Glucagon-responsive phosphorylation sites in human SNU398 hepatocellular carcinoma cells (1 to 234 of 468)

Cells of the human hepatocellular carcinoma line SNU398 were treated with the pancreatic hormone glucagon or with vehicle. Phosphopeptides were then enriched on zirconium IMAC beads and measured by label-free mass spectrometry. Glucagon acts through a G-protein-coupled receptor that raises cAMP and activates protein kinase A, its main route to controlling glycogen, glucose and lipid metabolism in liver cells. The study focuses on the vesicle-trafficking protein SEC22B as a glucagon-regulated node.

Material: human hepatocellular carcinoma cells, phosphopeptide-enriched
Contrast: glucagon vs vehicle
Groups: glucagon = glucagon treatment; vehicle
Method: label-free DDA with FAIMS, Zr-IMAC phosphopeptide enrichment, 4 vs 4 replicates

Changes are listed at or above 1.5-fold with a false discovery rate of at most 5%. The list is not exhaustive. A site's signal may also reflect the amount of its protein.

Of 8819 phosphorylation sites compared, 393 were higher and 75 lower in “glucagon” than in “vehicle”.

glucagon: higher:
UBE2T S184 (Ubiquitin-conjugating enzyme E2 T) [Q9NPD8]: 75×, 3/3 agree
SPECC1L S887 (Cytospin-A) [Q69YQ0]: 58×, 4/4 agree
SEC22B S137 (Vesicle-trafficking protein SEC22b) [O75396]: 55×, 4/4 agree
SMC5 S35 (Structural maintenance of chromosomes protein 5) [Q8IY18]: 53×, 4/4 agree
CAD S1406 (Multifunctional protein CAD) [P27708]: 44×, 4/4 agree
RABAC1 T41 (Prenylated Rab acceptor protein 1) [Q9UI14]: 41×, 3/3 agree
UBE2O S515 ((E3-independent) E2 ubiquitin-conjugating enzyme) [Q9C0C9]: 41×, 4/4 agree
ITPR3 S1832 (Inositol 1,4,5-trisphosphate-gated calcium channel ITPR3) [Q14573]: 38×, 4/4 agree
CUL4A S10 (Cullin-4A) [Q13619]: 35×, 4/4 agree
NEK4 S639 (Serine/threonine-protein kinase Nek4) [P51957]: 35×, 4/4 agree
LRCH3 S415 (DISP complex protein LRCH3) [Q96II8]: 33×, 4/4 agree
EI24 S46 (Etoposide-induced protein 2.4 homolog) [O14681]: 33×, 4/4 agree
SCAMP3 S32 (Secretory carrier-associated membrane protein 3) [O14828]: 31×, 4/4 agree
TNIK S1021 (TRAF2 and NCK-interacting protein kinase) [Q9UKE5]: 31×, 3/3 agree
NFRKB S298 (Nuclear factor related to kappa-B-binding protein) [Q6P4R8]: 30×, 4/4 agree
CLIP1/CLIP2 S348 (CAP-Gly domain-containing linker protein 1) [P30622]: 30×, 4/4 agree
WIPF2 S155 (WAS/WASL-interacting protein family member 2) [Q8TF74]: 30×, 4/4 agree
KIF18B S662 (Kinesin-like protein KIF18B) [Q86Y91]: 28×, 4/4 agree
NUMA1 S2047 (Nuclear mitotic apparatus protein 1) [Q14980]: 28×, 4/4 agree
ARPP19 S104 (cAMP-regulated phosphoprotein 19) [P56211]: 28×, 4/4 agree
ACIN1 S825 (Apoptotic chromatin condensation inducer in the nucleus) [Q9UKV3]: 26×, 3/3 agree
OFD1 S735 (Centriole and centriolar satellite protein OFD1) [O75665]: 26×, 4/4 agree
TEX2 S295 (Testis-expressed protein 2) [Q8IWB9]: 25×, 3/3 agree
BCL9L S915 (B-cell CLL/lymphoma 9-like protein) [Q86UU0]: 23×, 4/4 agree
PRKD1 S249 (Serine/threonine-protein kinase D1) [Q15139]: 23×, 4/4 agree
SIK3 S978 (Serine/threonine-protein kinase SIK3) [Q9Y2K2]: 22×, 3/3 agree
MAP4K4 S900 (Mitogen-activated protein kinase kinase kinase kinase 4) [O95819]: 22×, 4/4 agree
PRRC2A S456 (Protein PRRC2A) [P48634]: 22×, 4/4 agree
HSP90AB1 S452 (Heat shock protein HSP 90-beta) [P08238]: 21×, 4/4 agree
COBLL1 S344 (Cordon-bleu protein-like 1) [Q53SF7]: 20×, 4/4 agree
GTF2I S412 (General transcription factor II-I) [P78347]: 20×, 4/4 agree
SBNO1 S794 (Protein strawberry notch homolog 1) [A3KN83]: 20×, 4/4 agree
SYMPK S494 (Symplekin) [Q92797]: 19×, 4/4 agree
TRIM7 S107 (E3 ubiquitin-protein ligase TRIM7) [Q9C029]: 17×, 4/4 agree
HOXB4 S46 (Homeobox protein Hox-B4) [P17483]: 17×, 4/4 agree
OSBPL11 S174 (Oxysterol-binding protein-related protein 11) [Q9BXB4]: 16×, 4/4 agree
ANXA1 T216 (Annexin A1) [P04083]: 16×, 3/3 agree
DHX9 S449 (ATP-dependent RNA helicase A) [Q08211]: 16×, 3/3 agree
SNX1 S188 (Sorting nexin-1) [Q13596]: 16×, 4/4 agree
SMARCAD1 S79 (SWI/SNF-related matrix-associated actin-dependent regulator of chromatin subfamily A containing DEAD/H box 1) [Q9H4L7]: 16×, 4/4 agree
MINK1 S993 (Misshapen-like kinase 1) [Q8N4C8]: 15×, 4/4 agree
RIF1 S1542 (Telomere-associated protein RIF1) [Q5UIP0]: 15×, 4/4 agree
OPTN S342 (Optineurin) [Q96CV9]: 15×, 4/4 agree
PHKA2 S729 (Phosphorylase b kinase regulatory subunit alpha, liver isoform) [P46019]: 14×, 3/3 agree
CRMP1 S8 (Dihydropyrimidinase-related protein 1) [Q14194]: 14×, 4/4 agree
ACIN1 S400 (Apoptotic chromatin condensation inducer in the nucleus) [Q9UKV3]: 14×, 4/4 agree
GAS2L1 S657 (GAS2-like protein 1) [Q99501]: 14×, 2/2 agree
MEF2D S121 (Myocyte-specific enhancer factor 2D) [Q14814]: 14×, 4/4 agree
HERC1 S2720 (Probable E3 ubiquitin-protein ligase HERC1) [Q15751]: 14×, 2/2 agree
NUMA1 S1969 (Nuclear mitotic apparatus protein 1) [Q14980]: 13×, 4/4 agree
ZC3H11A S290 (Zinc finger CCCH domain-containing protein 11A) [O75152]: 13×, 4/4 agree
BORCS6 T196 (BLOC-1-related complex subunit 6) [Q96GS4]: 13×, 3/3 agree
FRYL S1957 (Protein furry homolog-like) [O94915]: 13×, 4/4 agree
DMXL2 S2399 (DmX-like protein 2) [Q8TDJ6]: 13×, 4/4 agree
ITPR3 S934 (Inositol 1,4,5-trisphosphate-gated calcium channel ITPR3) [Q14573]: 13×, 2/2 agree
PLCG1 S1233 (1-phosphatidylinositol 4,5-bisphosphate phosphodiesterase gamma-1) [P19174]: 13×, 4/4 agree
TSC22D2 S598 (TSC22 domain family protein 2) [O75157]: 13×, 3/3 agree
SEC14L1 S578 (SEC14-like protein 1) [Q92503]: 12×, 4/4 agree
ACIN1 S863 (Apoptotic chromatin condensation inducer in the nucleus) [Q9UKV3]: 12×, 4/4 agree
RAB11FIP1 S435 (Rab11 family-interacting protein 1) [Q6WKZ4]: 12×, 4/4 agree
ATL3 S535 (Atlastin-3) [Q6DD88]: 12×, 2/2 agree
FLNA T2336 (Filamin-A) [P21333]: 12×, 4/4 agree
SYNE1 S6334 (Nesprin-1) [Q8NF91]: 11×, 4/4 agree
RBM14 S618 (RNA-binding protein 14) [Q96PK6]: 11×, 4/4 agree
GLYR1 S130 (Cytokine-like nuclear factor N-PAC) [Q49A26]: 11×, 3/3 agree
OSBPL11 S189 (Oxysterol-binding protein-related protein 11) [Q9BXB4]: 11×, 4/4 agree
PLPPR4 S461 (Phospholipid phosphatase-related protein type 4) [Q7Z2D5]: 11×, 4/4 agree
TBC1D5 S730 (TBC1 domain family member 5) [Q92609]: 11×, 4/4 agree
PCNT S1653 (Pericentrin) [O95613]: 11×, 4/4 agree
PUM2 S587 (Pumilio homolog 2) [Q8TB72]: 11×, 4/4 agree
DEPDC1 S523 (DEP domain-containing protein 1A) [Q5TB30]: 10×, 3/3 agree
MTBP S597 (Mdm2-binding protein) [Q96DY7]: 10×, 2/2 agree
CARMIL1 S1068 (F-actin-uncapping protein LRRC16A) [Q5VZK9]: 10×, 4/4 agree
ZMYM4 S1181 (Zinc finger MYM-type protein 4) [Q5VZL5]: 10×, 4/4 agree
SLCO4A1 S34 (Solute carrier organic anion transporter family member 4A1) [Q96BD0]: 9.9×, 4/4 agree
CTNNB1 S552 (Catenin beta-1) [P35222]: 9.8×, 3/3 agree
SERBP1 S203 (SERPINE1 mRNA-binding protein 1) [Q8NC51]: 9.5×, 2/2 agree
CGN S338 (Cingulin) [Q9P2M7]: 9.5×, 4/4 agree
PAPOLG S508 (Poly(A) polymerase gamma) [Q9BWT3]: 9.5×, 4/4 agree

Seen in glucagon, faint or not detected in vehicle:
NCK1 S85 (SH2/SH3 adapter protein NCK1) [P16333]: 4/4 replicates
TNKS1BP1 S429 (182 kDa tankyrase-1-binding protein) [Q9C0C2]: 4/4 replicates
ACIN1 S710 (Apoptotic chromatin condensation inducer in the nucleus) [Q9UKV3]: 4/4 replicates
PLEKHF2 S16 (Pleckstrin homology domain-containing family F member 2) [Q9H8W4]: 4/4 replicates
ATXN2 S642 (Ataxin-2) [Q99700]: 4/4 replicates
PLPP6 S70 (Polyisoprenoid diphosphate/phosphate phosphohydrolase PLPP6) [Q8IY26]: 4/4 replicates
DENND6A S127 (Protein DENND6A) [Q8IWF6]: 4/4 replicates
TERF2IP S43 (Telomeric repeat-binding factor 2-interacting protein 1) [Q9NYB0]: 4/4 replicates
MARK2 S409 (Serine/threonine-protein kinase MARK2) [Q7KZI7]: 4/4 replicates
CMTM4 S194 (CKLF-like MARVEL transmembrane domain-containing protein 4) [Q8IZR5]: 4/4 replicates
SASH1 S743 (SAM and SH3 domain-containing protein 1) [O94885]: 4/4 replicates
PHETA1 S213 (Sesquipedalian-1) [Q8N4B1]: 4/4 replicates
CAMKK2 S511 (Calcium/calmodulin-dependent protein kinase kinase 2) [Q96RR4]: 4/4 replicates
ARID1A S1204 (AT-rich interactive domain-containing protein 1A) [O14497]: 4/4 replicates
PSRC1 S122 (Proline/serine-rich coiled-coil protein 1) [Q6PGN9]: 4/4 replicates
KIAA1671 S1441 (Uncharacterized protein KIAA1671) [Q9BY89]: 4/4 replicates
MARK2 S380 (Serine/threonine-protein kinase MARK2) [Q7KZI7]: 4/4 replicates
PDE3B S495 (cGMP-inhibited 3',5'-cyclic phosphodiesterase 3B) [Q13370]: 4/4 replicates
SIK2 S358 (Serine/threonine-protein kinase SIK2) [Q9H0K1]: 4/4 replicates
CDAN1 S285 (Codanin-1) [Q8IWY9]: 4/4 replicates
CBLL1 S290 (E3 ubiquitin-protein ligase Hakai) [Q75N03]: 4/4 replicates
ALG3 S13 (Dol-P-Man:Man(5)GlcNAc(2)-PP-Dol alpha-1,3-mannosyltransferase) [Q92685]: 4/4 replicates
SENP7 S24 (Sentrin-specific protease 7) [Q9BQF6]: 4/4 replicates
CKAP5 S1861 (Cytoskeleton-associated protein 5) [Q14008]: 4/4 replicates
YJU2B S40 (Probable splicing factor YJU2B) [P13994]: 4/4 replicates
LIG3 S227 (DNA ligase 3) [P49916]: 4/4 replicates
KDM2A S718 (Lysine-specific demethylase 2A) [Q9Y2K7]: 4/4 replicates
CEBPA S21 (CCAAT/enhancer-binding protein alpha) [P49715]: 4/4 replicates
PHKB S27 (Phosphorylase b kinase regulatory subunit beta) [Q93100]: 4/4 replicates
SNX13 S771 (Sorting nexin-13) [Q9Y5W8]: 4/4 replicates
DCP1A S539 (mRNA-decapping enzyme 1A) [Q9NPI6]: 4/4 replicates
NFATC2IP S390 (NFATC2-interacting protein) [Q8NCF5]: 4/4 replicates
CEP290 S2013 (Centrosomal protein of 290 kDa) [O15078]: 4/4 replicates
MPDZ S1078 (Multiple PDZ domain protein) [O75970]: 4/4 replicates
EXO1 S637 (Exonuclease 1) [Q9UQ84]: 4/4 replicates
IER3 S31 (Radiation-inducible immediate-early gene IEX-1) [P46695]: 4/4 replicates
ARFGEF3 S2079 (Brefeldin A-inhibited guanine nucleotide-exchange protein 3) [Q5TH69]: 4/4 replicates
SPICE1 S93 (Spindle and centriole-associated protein 1) [Q8N0Z3]: 4/4 replicates
STBD1 S211 (Starch-binding domain-containing protein 1) [O95210]: 4/4 replicates
PPP1R12A S668 (Protein phosphatase 1 regulatory subunit 12A) [O14974]: 4/4 replicates
AQR S416 (RNA helicase aquarius) [O60306]: 4/4 replicates
RAPH1 S996 (Ras-associated and pleckstrin homology domains-containing protein 1) [Q70E73]: 4/4 replicates
DOCK7 S182 (Dedicator of cytokinesis protein 7) [Q96N67]: 4/4 replicates
ERRFI1 S273 (ERBB receptor feedback inhibitor 1) [Q9UJM3]: 4/4 replicates
CASKIN1 S987 (Caskin-1) [Q8WXD9]: 4/4 replicates
FANCM S661 (Fanconi anemia group M protein) [Q8IYD8]: 4/4 replicates
SUGP2 S573 (SURP and G-patch domain-containing protein 2) [Q8IX01]: 4/4 replicates
CAMKK1 S475 (Calcium/calmodulin-dependent protein kinase kinase 1) [Q8N5S9]: 4/4 replicates
LRCH4 S432 (Leucine-rich repeat and calponin homology domain-containing protein 4) [O75427]: 4/4 replicates
SAPCD2 S276 (Suppressor APC domain-containing protein 2) [Q86UD0]: 4/4 replicates
GOLGB1 S2216 (Golgin subfamily B member 1) [Q14789]: 4/4 replicates
MTHFD1 S490 (C-1-tetrahydrofolate synthase, cytoplasmic) [P11586]: 4/4 replicates
USP11 S452 (Ubiquitin carboxyl-terminal hydrolase 11) [P51784]: 4/4 replicates
APC S2794 (Adenomatous polyposis coli protein) [P25054]: 4/4 replicates
FAM171A1 S371 (Protein FAM171A1) [Q5VUB5]: 4/4 replicates
PSMA6 S5 (Proteasome subunit alpha type-6) [P60900]: 4/4 replicates
SLF2 S50 (SMC5-SMC6 complex localization factor protein 2) [Q8IX21]: 4/4 replicates
ENSA S109 (Alpha-endosulfine) [O43768]: 4/4 replicates
SENP7 S25 (Sentrin-specific protease 7) [Q9BQF6]: 4/4 replicates
RAB11FIP4 S527 (Rab11 family-interacting protein 4) [Q86YS3]: 4/4 replicates
FKBP8 S296 (Peptidyl-prolyl cis-trans isomerase FKBP8) [Q14318]: 4/4 replicates
SLC1A5 S539 (Neutral amino acid transporter B(0)) [Q15758]: 4/4 replicates
WDR6 S514 (tRNA (34-2'-O)-methyltransferase regulator WDR6) [Q9NNW5]: 4/4 replicates
SYNE1 S6376 (Nesprin-1) [Q8NF91]: 4/4 replicates
KLHL26 S426 (Kelch-like protein 26) [Q53HC5]: 4/4 replicates
PAPOLG S525 (Poly(A) polymerase gamma) [Q9BWT3]: 4/4 replicates
CCS S267 (Copper chaperone for superoxide dismutase) [O14618]: 4/4 replicates
DTL S485 (Denticleless protein homolog) [Q9NZJ0]: 4/4 replicates
STIM2 S626 (Stromal interaction molecule 2) [Q9P246]: 4/4 replicates
SPATA7 S194 (Spermatogenesis-associated protein 7) [Q9P0W8]: 4/4 replicates
CAVIN1 S167 (Caveolae-associated protein 1) [Q6NZI2]: 4/4 replicates
NTHL1 S63 (Endonuclease III-like protein 1) [P78549]: 4/4 replicates
DPP9 S45 (Dipeptidyl peptidase 9) [Q86TI2]: 4/4 replicates
RASGRP2 S554 (RAS guanyl-releasing protein 2) [Q7LDG7]: 4/4 replicates
LRPPRC S80 (Leucine-rich PPR motif-containing protein, mitochondrial) [P42704]: 4/4 replicates
FARP2 S387 (FERM, ARHGEF and pleckstrin domain-containing protein 2) [O94887]: 4/4 replicates
ESCO2 S223 (N-acetyltransferase ESCO2) [Q56NI9]: 4/4 replicates
RIF1 S1616 (Telomere-associated protein RIF1) [Q5UIP0]: 4/4 replicates
CAMKK1 S458 (Calcium/calmodulin-dependent protein kinase kinase 1) [Q8N5S9]: 4/4 replicates
PBK S19 (Lymphokine-activated killer T-cell-originated protein kinase) [Q96KB5]: 4/4 replicates

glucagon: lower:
PALS2 S106 (Protein PALS2) [Q9NZW5]: 22×, 4/4 agree
MCM2 S41 (DNA replication licensing factor MCM2) [P49736]: 11×, 4/4 agree
SP4 T774 (Transcription factor Sp4) [Q02446]: 9.2×, 4/4 agree
OSBPL11 S181 (Oxysterol-binding protein-related protein 11) [Q9BXB4]: 5.9×, 4/4 agree
TBC1D9B S435 (TBC1 domain family member 9B) [Q66K14]: 4.7×, 4/4 agree
LARP4B S718 (La-related protein 4B) [Q92615]: 4.6×, 3/3 agree
MAST2 S66 (Microtubule-associated serine/threonine-protein kinase 2) [Q6P0Q8]: 4.5×, 3/3 agree
ITCH S240 (E3 ubiquitin-protein ligase Itchy homolog) [Q96J02]: 4.3×, 4/4 agree
RBM14 S520 (RNA-binding protein 14) [Q96PK6]: 4.2×, 4/4 agree
SHKBP1 T693 (SH3KBP1-binding protein 1) [Q8TBC3]: 3.6×, 2/2 agree
APPL1 S401 (DCC-interacting protein 13-alpha) [Q9UKG1]: 3.6×, 4/4 agree
MICALL1 S295 (MICAL-like protein 1) [Q8N3F8]: 3.3×, 4/4 agree
CRTC3 S329 (CREB-regulated transcription coactivator 3) [Q6UUV7]: 3.1×, 4/4 agree
ARHGEF40 T1074 (Rho guanine nucleotide exchange factor 40) [Q8TER5]: 3.1×, 4/4 agree
PALM T141 (Paralemmin-1) [O75781]: 3.1×, 4/4 agree
POM121 S184 (Nuclear envelope pore membrane protein POM 121) [Q96HA1]: 3.1×, 4/4 agree
LDLRAP1 S14 (Low density lipoprotein receptor adapter protein 1) [Q5SW96]: 2.9×, 4/4 agree
ANKHD1 T1538 (Ankyrin repeat and KH domain-containing protein 1) [Q8IWZ3]: 2.9×, 4/4 agree
PALM T145 (Paralemmin-1) [O75781]: 2.7×, 4/4 agree
MAP3K20 S691 (Mitogen-activated protein kinase kinase kinase 20) [Q9NYL2]: 2.7×, 2/2 agree
ARHGEF40 S262 (Rho guanine nucleotide exchange factor 40) [Q8TER5]: 2.6×, 4/4 agree
SH3PXD2A S406 (SH3 and PX domain-containing protein 2A) [Q5TCZ1]: 2.6×, 4/4 agree
PLEKHG2 S469 (Pleckstrin homology domain-containing family G member 2) [Q9H7P9]: 2.6×, 4/4 agree
COBLL1 T260 (Cordon-bleu protein-like 1) [Q53SF7]: 2.5×, 3/3 agree
PLCB3 S537 (1-phosphatidylinositol 4,5-bisphosphate phosphodiesterase beta-3) [Q01970]: 2.5×, 4/4 agree
FRYL T1959 (Protein furry homolog-like) [O94915]: 2.5×, 4/4 agree
STIM1 S575 (Stromal interaction molecule 1) [Q13586]: 2.4×, 4/4 agree
RABGEF1 S124 (Rab5 GDP/GTP exchange factor) [Q9UJ41]: 2.4×, 4/4 agree
PLEKHA5 S140 (Pleckstrin homology domain-containing family A member 5) [Q9HAU0]: 2.4×, 4/4 agree
SPAG9 T586 (C-Jun-amino-terminal kinase-interacting protein 4) [O60271]: 2.4×, 4/4 agree
MYBL2 T538 (Myb-related protein B) [P10244]: 2.4×, 3/3 agree
BAG3 T285 (BAG family molecular chaperone regulator 3) [O95817]: 2.4×, 4/4 agree
MARK3 T549 (MAP/microtubule affinity-regulating kinase 3) [P27448]: 2.3×, 4/4 agree
KIAA1671 S128 (Uncharacterized protein KIAA1671) [Q9BY89]: 2.3×, 4/4 agree
ARHGAP4 S930 (Rho GTPase-activating protein 4) [P98171]: 2.3×, 4/4 agree
ZC3HAV1 S378 (Zinc finger CCCH-type antiviral protein 1) [Q7Z2W4]: 2.3×, 4/4 agree
BAG3 S289 (BAG family molecular chaperone regulator 3) [O95817]: 2.3×, 4/4 agree
NEK9 S869 (Serine/threonine-protein kinase Nek9) [Q8TD19]: 2.2×, 4/4 agree
ARHGEF25 S556 (Rho guanine nucleotide exchange factor 25) [Q86VW2]: 2.2×, 4/4 agree
ALMS1 S2704 (Centrosome-associated protein ALMS1) [Q8TCU4]: 2.2×, 3/3 agree
CRTC3 S391 (CREB-regulated transcription coactivator 3) [Q6UUV7]: 2.2×, 4/4 agree
CASKIN2 S396 (Caskin-2) [Q8WXE0]: 2.1×, 4/4 agree
DAGLA S743 (Diacylglycerol lipase-alpha) [Q9Y4D2]: 2.1×, 4/4 agree
ZDHHC14 S455 (Palmitoyltransferase ZDHHC14) [Q8IZN3]: 2.1×, 4/4 agree
NCKAP5L S451 (Nck-associated protein 5-like) [Q9HCH0]: 2.1×, 4/4 agree
EIF4G2 S395 (Eukaryotic translation initiation factor 4 gamma 2) [P78344]: 2.1×, 4/4 agree
SPAST S245 (Spastin) [Q9UBP0]: 2.1×, 4/4 agree
SORBS1 S472 (Sorbin and SH3 domain-containing protein 1) [Q9BX66]: 2×, 4/4 agree
CCDC102A S12 (Coiled-coil domain-containing protein 102A) [Q96A19]: 2×, 4/4 agree
PPFIA3 S1164 (Liprin-alpha-3) [O75145]: 2×, 4/4 agree
RNF11 S14 (RING finger protein 11) [Q9Y3C5]: 2×, 3/3 agree
KCTD3 S653 (BTB/POZ domain-containing protein KCTD3) [Q9Y597]: 2×, 4/4 agree
WDR44 S96 (WD repeat-containing protein 44) [Q5JSH3]: 2×, 4/4 agree
NAV1 S760 (Neuron navigator 1) [Q8NEY1]: 2×, 4/4 agree
TAOK1 S421 (Serine/threonine-protein kinase TAO1) [Q7L7X3]: 1.9×, 4/4 agree
IRS1 S1101 (Insulin receptor substrate 1) [P35568]: 1.9×, 4/4 agree
DLG5 S1000 (Disks large homolog 5) [Q8TDM6]: 1.9×, 3/3 agree
RALGAPB T379 (Ral GTPase-activating protein subunit beta) [Q86X10]: 1.9×, 4/4 agree
DACH1 T578 (Dachshund homolog 1) [Q9UI36]: 1.9×, 4/4 agree
WASF1 S310 (Actin-binding protein WASF1) [Q92558]: 1.9×, 4/4 agree
STAM S156 (Signal transducing adapter molecule 1) [Q92783]: 1.9×, 4/4 agree
CHAF1B S458 (Chromatin assembly factor 1 subunit B) [Q13112]: 1.8×, 4/4 agree
CDK17 S92 (Cyclin-dependent kinase 17) [Q00537]: 1.8×, 4/4 agree
FCHSD2 S646 (F-BAR and double SH3 domains protein 2) [O94868]: 1.8×, 4/4 agree
PLPPR4 S385 (Phospholipid phosphatase-related protein type 4) [Q7Z2D5]: 1.8×, 4/4 agree
MID1 S96 (E3 ubiquitin-protein ligase Midline-1) [O15344]: 1.8×, 4/4 agree
SLC20A2 S324 (Sodium-dependent phosphate transporter 2) [Q08357]: 1.8×, 4/4 agree
CLASP1 S1091 (CLIP-associating protein 1) [Q7Z460]: 1.7×, 4/4 agree
TOM1L1 S323 (TOM1-like protein 1) [O75674]: 1.7×, 4/4 agree
RPS6 S240 (Small ribosomal subunit protein eS6) [P62753]: 1.7×, 4/4 agree
PDZD8 S538 (PDZ domain-containing protein 8) [Q8NEN9]: 1.6×, 4/4 agree
DYNC1LI1 S421 (Cytoplasmic dynein 1 light intermediate chain 1) [Q9Y6G9]: 1.6×, 4/4 agree
POLA2 T130 (DNA polymerase alpha subunit B) [Q14181]: 1.6×, 4/4 agree
PLEKHG1 S497 (Pleckstrin homology domain-containing family G member 1) [Q9ULL1]: 1.5×, 4/4 agree
CTNND1 S268 (Catenin delta-1) [O60716]: 1.5×, 4/4 agree

SEC22B S137, the site the study highlights, is among the strongest increases, together with the cAMP-regulated phosphoprotein ARPP19 and several vesicle and membrane-trafficking proteins such as RABAC1, SCAMP3 and ATL3. CRTC3 S329 falls, which fits inhibition of salt-inducible kinases by cAMP signalling; SIK3 itself gains a phosphosite. The values are phosphosite intensities that were not corrected for total protein, and a hepatoma line may not reproduce every glucagon response of primary hepatocytes.